# CL 71:4

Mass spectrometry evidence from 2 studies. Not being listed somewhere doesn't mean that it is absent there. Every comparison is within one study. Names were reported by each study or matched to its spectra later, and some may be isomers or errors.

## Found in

• skeletal muscle (Mus musculus) | 1 study
• heart (Mus musculus) | 1 study

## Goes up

• heart of 75-day-old mice; CHCHD10 S55L mutant vs wild type, both on control diet: 1.7x (n=8)